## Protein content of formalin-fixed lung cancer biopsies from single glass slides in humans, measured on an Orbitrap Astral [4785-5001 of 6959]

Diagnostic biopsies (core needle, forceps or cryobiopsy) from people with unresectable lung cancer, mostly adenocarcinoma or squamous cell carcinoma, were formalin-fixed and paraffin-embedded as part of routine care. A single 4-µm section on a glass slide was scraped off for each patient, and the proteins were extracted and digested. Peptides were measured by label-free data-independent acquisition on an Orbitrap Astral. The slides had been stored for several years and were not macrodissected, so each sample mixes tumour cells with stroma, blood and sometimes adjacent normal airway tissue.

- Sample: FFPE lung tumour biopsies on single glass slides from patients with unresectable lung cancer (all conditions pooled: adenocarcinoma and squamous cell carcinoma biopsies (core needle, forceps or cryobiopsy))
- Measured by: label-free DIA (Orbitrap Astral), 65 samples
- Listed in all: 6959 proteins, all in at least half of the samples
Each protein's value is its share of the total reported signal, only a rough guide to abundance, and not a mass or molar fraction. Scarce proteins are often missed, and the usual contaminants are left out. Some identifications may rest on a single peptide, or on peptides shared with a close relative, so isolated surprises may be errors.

RNA-binding protein 5 (RBM5): 17 ppm, found in 61 of 65; Lys-63-specific deubiquitinase BRCC36 (BRCC3): 17 ppm, found in 61 of 65; Kinesin light chain 2 (KLC2): 17 ppm, found in 61 of 65; Coagulation factor V (F5): 17 ppm, found in 61 of 65; Dynactin subunit 6 (DCTN6): 17 ppm, found in 55 of 65; Rab GTPase-binding effector protein 1 (RABEP1): 17 ppm, found in 63 of 65; LLGL scribble cell polarity complex component 2 (LLGL2): 17 ppm, found in 58 of 65; Presenilin-1 (PSEN1): 17 ppm, found in 50 of 65; Arginine/serine-rich coiled-coil protein 2 (RSRC2): 17 ppm, found in 57 of 65; Tetratricopeptide repeat protein 9A (TTC9): 17 ppm, found in 58 of 65; DNA-directed RNA polymerase III subunit RPC6 (POLR3F): 17 ppm, found in 54 of 65; RNA guanine-N7 methyltransferase activating subunit (RAMAC): 17 ppm, found in 55 of 65; Chondroitin sulfate glucuronyltransferase (CHPF2): 17 ppm, found in 57 of 65; VWFA and cache domain-containing protein 1 (CACHD1): 17 ppm, found in 47 of 65; Solute carrier family 15 member 4 (SLC15A4): 17 ppm, found in 50 of 65; N-alpha-acetyltransferase 25, NatB auxiliary subunit (NAA25): 17 ppm, found in 62 of 65; Non-structural maintenance of chromosomes element 3 homolog (NSMCE3): 17 ppm, found in 61 of 65; cAMP-dependent protein kinase type II-beta regulatory subunit (PRKAR2B): 17 ppm, found in 52 of 65; Protein DENND6A (DENND6A): 17 ppm, found in 48 of 65; tRNA (guanine(6)-N(2))-methyltransferase THUMP3 (THUMPD3): 17 ppm, found in 60 of 65; Ran-binding protein 9 (RANBP9): 17 ppm, found in 61 of 65; Ubiquitin-associated domain-containing protein 1 (UBAC1): 17 ppm, found in 61 of 65; GTP cyclohydrolase 1 feedback regulatory protein (GCHFR): 17 ppm, found in 59 of 65; 4'-phosphopantetheine phosphatase (PANK4): 17 ppm, found in 63 of 65; Microtubule nucleation factor SSNA1 (SSNA1): 17 ppm, found in 52 of 65; Phosphatidylinositol 4-phosphate 3-kinase C2 domain-containing subunit alpha (PIK3C2A): 17 ppm, found in 59 of 65; BAG family molecular chaperone regulator 1 (BAG1): 17 ppm, found in 59 of 65; Pleckstrin homology domain-containing family A member 1 (PLEKHA1): 17 ppm, found in 61 of 65.
E3 ubiquitin-protein ligase UBR2 (UBR2): 17 ppm, found in 60 of 65; Phosphatidylinositol 4,5-bisphosphate 3-kinase catalytic subunit delta isoform (PIK3CD): 17 ppm, found in 49 of 65; Guided entry of tail-anchored proteins factor CAMLG (CAMLG): 17 ppm, found in 56 of 65; Sideroflexin-4 (SFXN4): 17 ppm, found in 51 of 65; Acyl-coenzyme A thioesterase 8 (ACOT8): 17 ppm, found in 62 of 65; Phosphorylated adapter RNA export protein (PHAX): 17 ppm, found in 57 of 65; Transcription initiation factor IIE subunit beta (GTF2E2): 17 ppm, found in 57 of 65; Claudin-3 (CLDN3): 17 ppm, found in 48 of 65; MYND-type zinc finger-containing chromatin reader ZMYND8 (ZMYND8): 17 ppm, found in 60 of 65; Cx9C motif-containing protein 4 (CMC4): 17 ppm, found in 47 of 65; Immunoglobulin superfamily member 8 (IGSF8): 17 ppm, found in 61 of 65; Cyclic GMP-AMP synthase (CGAS): 17 ppm, found in 51 of 65; Protein HID1 (HID1): 17 ppm, found in 55 of 65; GTPase IMAP family member 8 (GIMAP8): 17 ppm, found in 62 of 65; Probable ATP-dependent RNA helicase DDX52 (DDX52): 17 ppm, found in 56 of 65; Trafficking protein particle complex subunit 4 (TRAPPC4): 17 ppm, found in 58 of 65; Ribonucleases P/MRP protein subunit POP1 (POP1): 17 ppm, found in 57 of 65; Short-chain dehydrogenase/reductase 3 (DHRS3): 17 ppm, found in 53 of 65; Regulatory-associated protein of mTOR (RPTOR): 17 ppm, found in 58 of 65; Angio-associated migratory cell protein (AAMP): 17 ppm, found in 57 of 65; Multifunctional methyltransferase subunit TRM112-like protein (TRMT112): 17 ppm, found in 58 of 65; Gamma-taxilin (TXLNG): 17 ppm, found in 58 of 65; Kinesin-like protein KIF21A (KIF21A): 17 ppm, found in 61 of 65; Poly(A)-specific ribonuclease PARN (PARN): 17 ppm, found in 61 of 65; Myocardin-related transcription factor B (MRTFB): 17 ppm, found in 57 of 65; Numb-like protein (NUMBL): 17 ppm, found in 59 of 65; Myelin expression factor 2 (MYEF2): 17 ppm, found in 54 of 65; Mitochondrial potassium channel ATP-binding subunit (ABCB8): 17 ppm, found in 52 of 65.
SWI/SNF-related matrix-associated actin-dependent regulator of chromatin subfamily A member 1 (SMARCA1): 17 ppm, found in 55 of 65; ATPase MORC2 (MORC2): 17 ppm, found in 58 of 65; Neurobeachin-like protein 2 (NBEAL2): 17 ppm, found in 59 of 65; Transient receptor potential cation channel subfamily V member 2 (TRPV2): 17 ppm, found in 57 of 65; Eukaryotic translation initiation factor 4E transporter (EIF4ENIF1): 17 ppm, found in 62 of 65; Galectin-8 (LGALS8): 17 ppm, found in 62 of 65; Tensin-2 (TNS2): 17 ppm, found in 58 of 65; E3 ubiquitin-protein ligase Hakai (CBLL1): 17 ppm, found in 52 of 65; NLR family member X1 (NLRX1): 17 ppm, found in 59 of 65; Sorting nexin-30 (SNX30): 17 ppm, found in 62 of 65; Integrator complex subunit 6 (INTS6): 17 ppm, found in 57 of 65; Mitotic spindle assembly checkpoint protein MAD1 (MAD1L1): 17 ppm, found in 61 of 65; Nuclear factor 1 X-type (NFIX): 17 ppm, found in 55 of 65; Prostaglandin reductase 2 (PTGR2): 17 ppm, found in 44 of 65; E3 ubiquitin-protein transferase RMND5A (RMND5A): 17 ppm, found in 58 of 65; Small ribosomal subunit protein bS21m (MRPS21): 17 ppm, found in 62 of 65; Atlastin-1 (ATL1): 17 ppm, found in 59 of 65; Insulin-like growth factor-binding protein 4 (IGFBP4): 17 ppm, found in 36 of 65; SID1 transmembrane family member 2 (SIDT2): 17 ppm, found in 55 of 65; Syndecan-2 (SDC2): 17 ppm, found in 56 of 65; WD repeat-containing protein 75 (WDR75): 17 ppm, found in 57 of 65; Phospholipid transfer protein (PLTP): 17 ppm, found in 63 of 65; E3 ubiquitin-protein ligase AMFR (AMFR): 17 ppm, found in 51 of 65; Cleavage and polyadenylation specificity factor subunit 4 (CPSF4): 17 ppm, found in 58 of 65; Integrin alpha-4 (ITGA4): 17 ppm, found in 54 of 65; MIF4G domain-containing protein (MIF4GD): 17 ppm, found in 59 of 65; Choline/ethanolaminephosphotransferase 1 (CEPT1): 17 ppm, found in 58 of 65; Myocyte-specific enhancer factor 2D (MEF2D): 17 ppm, found in 60 of 65.
Paladin (PALD1): 17 ppm, found in 59 of 65; Cell division cycle protein 23 homolog (CDC23): 17 ppm, found in 62 of 65; Caskin-2 (CASKIN2): 17 ppm, found in 58 of 65; RWD domain-containing protein 4 (RWDD4): 17 ppm, found in 53 of 65; Phosphomannomutase 1 (PMM1): 17 ppm, found in 58 of 65; Glycerophosphocholine phosphodiesterase GPCPD1 (GPCPD1): 17 ppm, found in 59 of 65; Serine/threonine-protein phosphatase 2A 56 kDa regulatory subunit gamma isoform (PPP2R5C): 17 ppm, found in 55 of 65; Histone deacetylase 7 (HDAC7): 17 ppm, found in 52 of 65; Vezatin (VEZT): 17 ppm, found in 56 of 65; GPALPP motifs-containing protein 1 (GPALPP1): 16 ppm, found in 60 of 65; Extracellular sulfatase Sulf-2 (SULF2): 16 ppm, found in 56 of 65; Ral guanine nucleotide dissociation stimulator-like 2 (RGL2): 16 ppm, found in 55 of 65; Unconventional prefoldin RPB5 interactor 1 (URI1): 16 ppm, found in 60 of 65; Glucosamine-6-phosphate deaminase 2 (GNPDA2): 16 ppm, found in 56 of 65; Mediator of RNA polymerase II transcription subunit 23 (MED23): 16 ppm, found in 59 of 65; Activating signal cointegrator 1 complex subunit 1 (ASCC1): 16 ppm, found in 62 of 65; Secreted phosphoprotein 24 (SPP2): 16 ppm, found in 42 of 65; Exosome complex component RRP45 (EXOSC9): 16 ppm, found in 62 of 65; Ubiquitin carboxyl-terminal hydrolase 48 (USP48): 16 ppm, found in 54 of 65; Putative GTP-binding protein 6 (GTPBP6): 16 ppm, found in 57 of 65; F-box/LRR-repeat protein 12 (FBXL12): 16 ppm, found in 48 of 65; Pre-mRNA-splicing factor CWC22 homolog (CWC22): 16 ppm, found in 62 of 65; RNA-binding motif, single-stranded-interacting protein 2 (RBMS2): 16 ppm, found in 53 of 65; Cytochrome P450 1B1 (CYP1B1): 16 ppm, found in 54 of 65; Cysteine-rich PDZ-binding protein (CRIPT): 16 ppm, found in 33 of 65; Selenocysteine insertion sequence-binding protein 2-like (SECISBP2L): 16 ppm, found in 54 of 65; Exportin-4 (XPO4): 16 ppm, found in 63 of 65; Ribosome biogenesis protein SLX9 homolog (SLX9): 16 ppm, found in 53 of 65.
Arf-GAP with SH3 domain, ANK repeat and PH domain-containing protein 2 (ASAP2): 16 ppm, found in 58 of 65; CCR4-NOT transcription complex subunit 7 (CNOT7): 16 ppm, found in 59 of 65; KN motif and ankyrin repeat domain-containing protein 3 (KANK3): 16 ppm, found in 55 of 65; Actin filament-associated protein 1 (AFAP1): 16 ppm, found in 59 of 65; Cell division cycle protein 16 homolog (CDC16): 16 ppm, found in 61 of 65; Retinol dehydrogenase 10 (RDH10): 16 ppm, found in 49 of 65; Histone-lysine N-methyltransferase EHMT1 (EHMT1): 16 ppm, found in 58 of 65; MICOS complex subunit MIC27 (APOOL): 16 ppm, found in 59 of 65; FAS-associated death domain protein (FADD): 16 ppm, found in 54 of 65; Putative RNA-binding protein Luc7-like 1 (LUC7L): 16 ppm, found in 49 of 65; Cell adhesion molecule CEACAM8 (CEACAM8): 16 ppm, found in 51 of 65; BOS complex subunit TMEM147 (TMEM147): 16 ppm, found in 46 of 65; Transcobalamin-1 (TCN1): 16 ppm, found in 42 of 65; CLIP-associating protein 1 (CLASP1): 16 ppm, found in 62 of 65; HIRA-interacting protein 3 (HIRIP3): 16 ppm, found in 47 of 65; Rab GTPase-activating protein 1 (RABGAP1): 16 ppm, found in 59 of 65; E3 ubiquitin-protein ligase TRIM32 (TRIM32): 16 ppm, found in 61 of 65; Nuclear receptor corepressor 1 (NCOR1): 16 ppm, found in 62 of 65; Nuclear factor of activated T-cells, cytoplasmic 2 (NFATC2): 16 ppm, found in 63 of 65; HEAT repeat-containing protein 5B (HEATR5B): 16 ppm, found in 61 of 65; Butyrophilin subfamily 3 member A3 (BTN3A3): 16 ppm, found in 56 of 65; Protein TANC2 (TANC2): 16 ppm, found in 61 of 65; Tubulin beta-2B chain (TUBB2B): 16 ppm, found in 40 of 65; Oxysterol-binding protein-related protein 10 (OSBPL10): 16 ppm, found in 54 of 65; Immunoglobulin lambda variable 7-46 (IGLV7-46): 16 ppm, found in 37 of 65; Beta-1,3-glucosyltransferase (B3GLCT): 16 ppm, found in 56 of 65; MAP kinase-activated protein kinase 3 (MAPKAPK3): 16 ppm, found in 46 of 65; Coiled-coil domain-containing protein 117 (CCDC117): 16 ppm, found in 47 of 65.
Succinate dehydrogenase assembly factor 4, mitochondrial (SDHAF4): 16 ppm, found in 42 of 65; Collagen alpha-1(XXVIII) chain (COL28A1): 16 ppm, found in 43 of 65; Cotranscriptional regulator ARB2A (ARB2A): 16 ppm, found in 59 of 65; PHD and RING finger domain-containing protein 1 (PHRF1): 16 ppm, found in 57 of 65; Epsilon-sarcoglycan (SGCE): 16 ppm, found in 56 of 65; ATP-dependent RNA helicase DDX50 (DDX50): 16 ppm, found in 60 of 65; Adiponectin (ADIPOQ): 16 ppm, found in 53 of 65; DNA polymerase epsilon subunit 4 (POLE4): 16 ppm, found in 55 of 65; Spermatogenesis-associated protein 20 (SPATA20): 16 ppm, found in 55 of 65; Trophoblast glycoprotein (TPBG): 16 ppm, found in 60 of 65; Beta-arrestin-2 (ARRB2): 16 ppm, found in 62 of 65; Major centromere autoantigen B (CENPB): 16 ppm, found in 56 of 65; CYFIP-related Rac1 interactor A (CYRIA): 16 ppm, found in 61 of 65; Urokinase-type plasminogen activator (PLAU): 16 ppm, found in 55 of 65; Atypical kinase COQ8A, mitochondrial (COQ8A): 16 ppm, found in 57 of 65; Centrosomal protein of 41 kDa (CEP41): 16 ppm, found in 58 of 65; Inositol 1,4,5-triphosphate receptor associated 2 (IRAG2): 16 ppm, found in 55 of 65; torsin family 2 member A (TOR2A): 16 ppm, found in 60 of 65; Leucine-rich repeat and calponin homology domain-containing protein 1 (LRCH1): 16 ppm, found in 60 of 65; Selenoprotein F (SELENOF): 16 ppm; Complex III assembly factor LYRM7 (LYRM7): 16 ppm, found in 57 of 65; WD repeat-containing protein 74 (WDR74): 16 ppm, found in 62 of 65; TBC1 domain family member 4 (TBC1D4): 16 ppm, found in 55 of 65; Ras GTPase-activating protein 1 (RASA1): 16 ppm, found in 59 of 65; Phosphatidylinositol-3,5-bisphosphate 3-phosphatase MTMR3 (MTMR3): 16 ppm, found in 56 of 65; Molybdenum cofactor biosynthesis protein 1 (MOCS1): 16 ppm, found in 50 of 65; Mitochondrial ribosome-associated GTPase 1 (MTG1): 16 ppm, found in 57 of 65; Protein PALS1 (PALS1): 16 ppm, found in 52 of 65.
Sulfiredoxin-1 (SRXN1): 16 ppm, found in 48 of 65; Germinal-center associated nuclear protein (MCM3AP): 16 ppm, found in 56 of 65; Elongation factor 1-alpha 2 (EEF1A2): 16 ppm, found in 48 of 65; Arf-GAP with GTPase, ANK repeat and PH domain-containing protein 3 (AGAP3): 16 ppm, found in 58 of 65; F-box only protein 7 (FBXO7): 16 ppm, found in 60 of 65; Serine/threonine-protein kinase PAK 4 (PAK4): 16 ppm, found in 57 of 65; Alpha-N-acetylglucosaminidase (NAGLU): 16 ppm, found in 63 of 65; GEM-interacting protein (GMIP): 16 ppm, found in 62 of 65; Runt-related transcription factor 2 (RUNX2): 16 ppm, found in 46 of 65; Large ribosomal subunit protein bL12m (MRPL12): 16 ppm, found in 49 of 65; Trafficking protein particle complex subunit 2-like protein (TRAPPC2L): 16 ppm, found in 56 of 65; Acylphosphatase-2 (ACYP2): 16 ppm, found in 58 of 65; PML-RARA-regulated adapter molecule 1 (PRAM1): 16 ppm, found in 54 of 65; U3 small nucleolar RNA-associated protein 4 homolog (UTP4): 16 ppm, found in 51 of 65; E3 ubiquitin-protein ligase UBR5 (UBR5): 16 ppm, found in 62 of 65; Protein lin-9 homolog (LIN9): 16 ppm, found in 53 of 65; Limbic system-associated membrane protein (LSAMP): 16 ppm, found in 56 of 65; Caspase-8 (CASP8): 16 ppm, found in 58 of 65; Ephrin type-B receptor 4 (EPHB4): 16 ppm, found in 53 of 65; DNA-directed RNA polymerase III subunit RPC4 (POLR3D): 16 ppm, found in 64 of 65; Collectin-12 (COLEC12): 16 ppm, found in 49 of 65; Acireductone dioxygenase (ADI1): 16 ppm, found in 54 of 65; Ras-related protein Rab-31 (RAB31): 16 ppm, found in 59 of 65; Intraflagellar transport protein 27 homolog (IFT27): 16 ppm, found in 60 of 65; Protein HGH1 homolog (HGH1): 16 ppm, found in 62 of 65; Ribosome production factor 2 homolog (RPF2): 16 ppm, found in 57 of 65; Myotubularin-related protein 9 (MTMR9): 16 ppm, found in 63 of 65; Neurochondrin (NCDN): 16 ppm, found in 62 of 65.
Granzyme A (GZMA): 16 ppm, found in 50 of 65; Probable phospholipid-transporting ATPase IIB (ATP9B): 16 ppm, found in 56 of 65; Proteasome assembly chaperone 2 (PSMG2): 16 ppm, found in 59 of 65; WD repeat-containing protein 48 (WDR48): 16 ppm, found in 59 of 65; Zinc fingers and homeoboxes protein 2 (ZHX2): 16 ppm, found in 58 of 65; Iron-sulfur cluster transfer protein NUBPL (NUBPL): 16 ppm, found in 57 of 65; Exosome complex component CSL4 (EXOSC1): 16 ppm, found in 61 of 65; E3 ubiquitin-protein ligase HECTD1 (HECTD1): 16 ppm, found in 62 of 65; Annexin A8 (ANXA8): 16 ppm, found in 38 of 65; Cytohesin-3 (CYTH3): 16 ppm, found in 50 of 65; L-fucose kinase (FCSK): 16 ppm, found in 63 of 65; Major facilitator superfamily domain-containing protein 10 (MFSD10): 16 ppm, found in 60 of 65; Tetratricopeptide repeat protein 38 (TTC38): 16 ppm, found in 57 of 65; ER degradation-enhancing alpha-mannosidase-like protein 3 (EDEM3): 16 ppm, found in 61 of 65; Ubiquilin-4 (UBQLN4): 16 ppm, found in 60 of 65; ATP synthase F(0) complex subunit j, mitochondrial (ATP5MJ): 16 ppm, found in 51 of 65; Transmembrane protein 128 (TMEM128): 16 ppm, found in 59 of 65; RNA ligase 1 (RLIG1): 16 ppm, found in 46 of 65; WD repeat-containing protein 13 (WDR13): 16 ppm, found in 60 of 65; chromosome 19 open reading frame 33 (C19orf33): 16 ppm, found in 50 of 65; Poly(A) RNA polymerase, mitochondrial (MTPAP): 16 ppm, found in 61 of 65.